# Agpat5 – 1-acyl-sn-glycerol-3-phosphate acyltransferase epsilon, Mus musculus [Q9D1E8]

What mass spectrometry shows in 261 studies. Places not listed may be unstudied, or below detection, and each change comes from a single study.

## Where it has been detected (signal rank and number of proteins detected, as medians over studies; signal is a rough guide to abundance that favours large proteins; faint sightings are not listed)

- hepatoma cells	#1400 of 8600 (1 study)
- N9 microglia	#1300 of 6300 (1 study)
- J774A.1 cells	#1500 of 5900 (1 study)
- colon epithelium (Mus musculus with Citrobacter rodentium)	#1600 of 6300 (1 study)
- MIN6 cells	#1900 of 8300 (1 study)
- immortalized bone marrow-derived macrophages	#1700 of 5700 (2 studies, 970 to 2400)
- Hepa 1-6 cells	#1900 of 6100 (2 studies, 1100 to 2700)
- intestinal epithelial cells	#2100 of 7300 (1 study)
- thalamus	#2400 of 8800 (1 study)
- full-grown oocytes	#1700 of 4200 (1 study)
- liver endothelial cells	#1600 of 4100 (1 study)
- spinal cord	#1900 of 5300 (2 studies, 1800 to 1900)
- cortical astrocytes	#2100 of 6500 (1 study)
- suprachiasmatic nucleus	#1000 of 1500 (1 study)
- mini-oocytes	#2100 of 6000 (1 study)
- right atrium	#2000 of 5500 (2 studies, 1800 to 2200)
- liver sinusoidal endothelial cells	#2200 of 6500 (1 study)
- forebrain	#2400 of 7600 (1 study)
- IMG microglial cells	#2500 of 7700 (2 studies, 2300 to 2600)
- cerebellum	#2300 of 6600 (5 studies, 1700 to 2500)
- NSC-34 cells	#2300 of 6300 (1 study)
- left atrium	#2100 of 5300 (2 studies, 2000 to 2300)
- hematopoietic progenitor cells	#2400 of 6600 (1 study)
- B16-F10 cells	#2600 of 7400 (1 study)
- cancer-associated fibroblasts	#2200 of 5500 (1 study)
- RAW264.7 cells	#2400 of 6200 (1 study)
- colon epithelial cells	#2500 of 6800 (3 studies, 1600 to 3200)
- Hoxb8-derived macrophages	#2200 of 5100 (2 studies, 2200 to 2300)
- Paneth cells (Mus musculus with Salmonella enterica)	#2100 of 4600 (1 study)
- hypothalamus	#2400 of 6200 (6 studies, 790 to 3700)
- MH22a cells	#2500 of 6300 (1 study)
- heart left ventricle	#2300 of 5000 (1 study)
- Paneth cells	#2200 of 4600 (1 study)
- Y1 cells	#1900 of 3400 (1 study)
- retina	#2600 of 6100 (5 studies, 1700 to 3800)
- brain endothelial cells	#2200 of 4300 (5 studies, 1800 to 3000)
- cardiomyocytes	#2600 of 5800 (2 studies, 2600 to 2700)
- striatum	#2900 of 7200 (4 studies, 2100 to 3400)
- spinal cord macrophages	#3200 of 8400 (1 study)
- neural stem cells	#2200 of 4000 (1 study)
- leukemia stem cells	#2800 of 6100 (2 studies, 1900 to 3700)
- skeletal muscle	#3000 of 6600 (2 studies, 1800 to 4100)
- gastric epithelial cells	#2400 of 4400 (1 study)
- Neuro-2a cells	#3200 of 7200 (2 studies, 2300 to 4000)
- GT1-7 cells	#2400 of 4200 (1 study)
- astrocytes	#3100 of 6800 (2 studies, 2000 to 4200)
- bone marrow inflammatory monocytes	#3100 of 6700 (1 study)
- NIH-3T3 cells	#3100 of 6800 (1 study)
- cerebral cortex	#3200 of 7000 (5 studies, 2500 to 3800)
- dorsal root ganglion	#3400 of 7900 (3 studies, 3200 to 4700)
- quadriceps muscle	#2100 of 3100 (1 study)
- B16 cells	#2900 of 5600 (1 study)
- oocytes	#2400 of 3900 (3 studies, 2200 to 3500)
- hippocampal neurons	#3400 of 7300 (2 studies, 3300 to 3400)
- primary neurons	#3800 of 9200 (1 study)
- neural progenitor cells	#3100 of 6300 (1 study)
- thoracic aorta	#3500 of 7900 (1 study)
- liver-recruited macrophages	#2700 of 4600 (1 study)
- NCU10K cells	#2400 of 3600 (1 study)
- BV-2 cells	#3200 of 6200 (3 studies, 2500 to 3300)
- brain	#3100 of 6000 (25 studies, middle half 2600 to 3400)
- hippocampus	#3100 of 5600 (20 studies, middle half 2800 to 3200)
- Th2 cells	#3500 of 7200 (2 studies, 3300 to 3700)
- late 2-cell embryo	#3000 of 5200 (2 studies, 2400 to 3600)
- neural retina	#3300 of 6200 (2 studies, 3200 to 3300)
- cortex	#3400 of 6700 (1 study)
- bone marrow	#3700 of 7600 (2 studies, 3300 to 4100)
- bone marrow-derived macrophages	#3300 of 6300 (6 studies, 2800 to 4000)
- glomerulus	#3600 of 7200 (2 studies, 2500 to 4800)
- skin fibroblasts	#3100 of 5400 (1 study)
- LLC cells	#3200 of 5500 (1 study)
- Th17 cells	#3300 of 6000 (1 study)
- microglia	#3700 of 7200 (4 studies, 3300 to 5600)
- cortical neurons	#3600 of 6900 (3 studies, 3400 to 5300)
- gastrocnemius muscle	#2900 of 4300 (2 studies, 2200 to 3500)
- BMA3.1A7 cells	#3200 of 5500 (1 study)
- right ventricle	#3100 of 4900 (3 studies, 2700 to 3200)
- heart	#3100 of 4800 (5 studies, 2700 to 4500)
- spleen	#4100 of 8300 (3 studies, 4000 to 5200)
- left ventricle	#3100 of 5000 (2 studies, 2700 to 3600)
- lung	#4000 of 7900 (3 studies, 3600 to 4300)
- spermatocytes	#3800 of 7000 (1 study)
- spinal cord neural stem cells	#3300 of 5400 (1 study)
- blood progenitor cells	#4100 of 8300 (1 study)
- kidney tubules	#3500 of 6100 (2 studies, 3500 to 3600)
- spinal cord stem cell cultures	#3200 of 4900 (1 study)
- diaphragm	#3600 of 6100 (1 study)
- blood myeloid cells	#3600 of 6000 (1 study)
- hepatocytes	#3900 of 7100 (2 studies, 3300 to 4600)
- small intestine epithelium	#3200 of 4900 (1 study)
- small cell lung cancer cells	#3600 of 5700 (1 study)
- cultured microglia	#3900 of 7000 (1 study)
- MutuDC cells	#3800 of 6400 (1 study)
- fibroblasts	#4200 of 7900 (1 study)
- prefrontal cortex	#3800 of 6300 (2 studies, 3300 to 4200)
- embryonic stem cells	#3500 of 5300 (6 studies, 1200 to 4900)
- intestinal organoids	#3500 of 5300 (2 studies, 3100 to 3900)
- small intestine	#4000 of 6900 (1 study)
- testis	#4400 of 8400 (1 study)
- gastruloids	#3600 of 5500 (1 study)
- adipose tissue	#3900 of 6500 (1 study)
- γδT17 cells	#3800 of 6100 (1 study)
- large intestine	#4200 of 7300 (1 study)
- sciatic nerve	#4000 of 6700 (2 studies, 3900 to 4100)
- pancreas	#4200 of 7400 (2 studies, 4000 to 4500)
- distal colon	#3800 of 6000 (1 study)
- CD4+ T cells	#4300 of 7500 (2 studies, 4200 to 4400)
- colon	#4700 of 8800 (3 studies, 4300 to 5200)
- ovary	#4100 of 6900 (2 studies, 2900 to 5400)
- preosteoclasts	#3700 of 5600 (1 study)
- ML-1 cells	#4200 of 7000 (1 study)
- primary myoblasts	#3900 of 6000 (1 study)
- splenic red pulp macrophages	#4000 of 6400 (1 study)
- pancreatic islets	#4600 of 8500 (2 studies, 3400 to 5800)
- CD8+ T cells	#4300 of 7100 (7 studies, 2900 to 4800)
- liver	#4000 of 6200 (13 studies, middle half 3500 to 4700)
- stomach	#4400 of 7400 (2 studies, 4300 to 4500)
- pluripotent stem cells	#4300 of 7000 (1 study)
- kidney glomerulus	#4900 of 8800 (1 study)
- C2C12 cells	#4500 of 7200 (1 study)
- embryonic fibroblasts	#4400 of 6800 (7 studies, 3500 to 4900)
- proximal colon	#4100 of 5900 (1 study)
- T cells	#4500 of 6800 (2 studies, 4000 to 5000)
- kidney	#4500 of 6700 (8 studies, middle half 4000 to 4700)
- cytotoxic T cells	#4500 of 6600 (1 study)
- round spermatids	#4700 of 7000 (1 study)
- spermatogonia	#4900 of 7300 (1 study)
- gonadal white adipocytes	#5000 of 7600 (1 study)
- lymph node T cells	#4800 of 7000 (1 study)
- intestine	#5200 of 8000 (1 study)
- podocytes	#5000 of 7400 (1 study)
- brown adipose tissue	#5500 of 7900 (1 study)
- glomeruli	#6200 of 9700 (1 study)

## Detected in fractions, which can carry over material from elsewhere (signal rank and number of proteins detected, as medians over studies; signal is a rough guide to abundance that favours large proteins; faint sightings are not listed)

- GT1-7 cells, light organelle pellet	#50 of 3500 (1 study)
- B16-F10 cells, protein aggregates	#200 of 1400 (1 study)
- brain microvessels, microvascular fragments	#1700 of 9100 (1 study)
- bone marrow, membranes	#1700 of 8500 (1 study)
- C2C12 cells, nucleus	#1700 of 5800 (1 study)

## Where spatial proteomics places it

- mitochondrion	RAW264.7 cells

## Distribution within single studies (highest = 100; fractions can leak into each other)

- right atrium 100, left atrium 81, right ventricle 31, left ventricle 12
- BV-2 cells 100, microglia 48, cultured microglia 42
- brain 100, kidney 59, liver 56
- brain 100, small intestine 78, lung 68, spleen 55, down to kidney 30
- dorsal spinal cord 100, dorsal root ganglion 57, sciatic nerve 34, paw skin 23
- fractions of 4T1 cells: blebbisomes 100, 2800 g pellet 52, motile vesicles 45, large extracellular vesicles 13, down to small extracellular vesicles 3

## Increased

- primary B cells from mouse lymph nodes | activated vs naive | quantified only in Activated control (n=3)
- brain of C57BL/6J mice | 4 weeks vs 1 week of age | 2x (n=9)
- primary CD4+ T cells from mice transduced with an empty vector | CD3/CD28 activation for 24 h vs non-stimulated, empty vector | 1.7x (n=4)
- primary CD4+ T cells from mice transduced with an empty vector | CD3/CD28 activation for 48 h vs non-stimulated, empty vector | 2.2x (n=4)
- CD8+ T cells from wild-type mice | CD3/CD28 stimulation for 48 h vs not stimulated, Foxk1 knockout | 1.6x (n=4)
- mouse embryonic fibroblasts and early iPSC colonies during reprogramming with Yamanaka factors | CYLD-deficient vs wild-type, day 4 of reprogramming | 1.7x (n=3)
- mouse embryonic fibroblasts and early iPSC colonies during reprogramming with Yamanaka factors | day 3 vs day 0 of reprogramming, wild-type | 1.7x (n=3)
- mouse E14Tg2a embryonic stem cells | serum/LIF steady state vs 2iL ground state | quantified only in SL steady state (n=3)
- mouse E14Tg2a embryonic stem cells | 2iL to serum/LIF for 3 days vs 2iL | quantified only in SL day 3 (n=3)
- kidney of C57BL/6J mice | 4 weeks vs 1 week of age | 2x (n=10)
- liver of mice | liver-specific Lonp1 knockout vs wild type | 3.3x (n=3)
- mouse embryonic fibroblast (MEF) cells | osmotic stress (sucrose 450 mosm/L, 24 h) vs control medium, both Bpgm knockdown | 2.4x (n=5)
- allograft tumors of mouse melanoma cells grown in C57BL/6 mice | Ndufs4 knockout vs non-targeting control | 1.4x (n=4)
- oocytes isolated from mouse ovaries | postnatal day 15 vs day 10 | 1.7x (n=6)
- sorted male germ cells from mouse testis | zygotene vs leptotene spermatocytes | 3.7x (n=3)
- synaptic membrane fraction from striatum of mice | glutamatergic neuron-specific Fbxo7 knockout vs wild type | 2x (n=3)
- murine T cells | hypoxia vs normoxia, wild type | 2.5x (n=4)

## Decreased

- EpCAM+ colonic epithelial cells sorted from distal colon of C57BL/6 mice | wild-type C. rodentium-attached cells (6 dpi) vs uninfected | 1.8x (n=3)
- EpCAM+ colonic epithelial cells sorted from distal colon of C57BL/6 mice | CRM12 C. rodentium-attached cells (6 dpi) vs uninfected | 1.6x (n=3)
- mini-gut organoids grown from mouse Lgr5+ intestinal stem cells in Matrigel | differentiated enterocyte-like state (Wnt inhibition with IWP-2) vs crypt-like state (Wnt stimulation with CHIR99021) | 1.5x (n=3)
- mini-gut organoids grown in Matrigel from mouse Lgr5+ intestinal stem cells | differentiated (Wnt inhibition, IWP-2) vs crypt-like (Wnt stimulation, CHIR99021) | 1.6x (n=3)
- liver of adult male CD2F1 mice | C26 tumour-bearing cachexia vs PBS control, both vehicle-treated | 1.6x (n=4)
- sorted male germ cells from mouse testis | early pachytene vs zygotene spermatocytes | 1.8x (n=3)

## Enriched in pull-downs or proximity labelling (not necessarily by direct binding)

- acyl-biotin exchange pull-downs from immortalized mouse bone marrow-derived macrophages | hydroxylamine-treated vs no-hydroxylamine control, untreated cells | 2.8x (n=3)

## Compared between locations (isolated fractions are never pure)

- extracellular vesicles from mouse 4T1 breast cancer cells | MoVes vs small EVs | 13x higher (n=3)
- extracellular vesicles from mouse 4T1 breast cancer cells | MoVes vs large EVs | 2.2x higher (n=3)
- Mus musculus | isolated brain endothelial cells vs full brain tissue | 1.6x higher (n=4)
- Mus musculus | dorsal spinal cord vs dorsal root ganglia | 1.8x higher (n=6)
- Mus musculus | kidney vs brain | 1.7x lower (n=2)
- heart tissue of mice | left atrium vs left ventricle | 5.7x higher (n=3)
- Mus musculus | liver vs brain | 1.8x lower (n=2)
- Mus musculus | pDC vs cDC1 | 3.4x higher (n=4)
- Mus musculus | pDC vs cDC2 | 2.4x higher (n=4)
- Mus musculus | outer nuclear layer vs photoreceptor segments, in control mice | 8.2x lower (n=6)
- heart tissue of mice | right atrium vs right ventricle | 2.9x higher (n=3)